## Nipsnap homolog 3B (NIPSNAP3B) in Sus scrofa [ENSSSCP00000005819]

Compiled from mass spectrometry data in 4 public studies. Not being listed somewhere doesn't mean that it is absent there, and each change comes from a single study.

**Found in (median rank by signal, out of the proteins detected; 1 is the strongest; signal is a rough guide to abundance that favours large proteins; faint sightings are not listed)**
- left ventricle | no. 340 of 5000 (1 study)
- right ventricle | no. 440 of 5000 (1 study)
- right atrium | no. 660 of 5200 (1 study)
- left atrium | no. 750 of 5200 (1 study)
- lung | no. 1000 of 6100 (1 study)
- heart | no. 1400 of 2400 (1 study)
- caudate nucleus | no. 2200 of 5100 (1 study)
- cerebral cortex | no. 2300 of 4600 (1 study)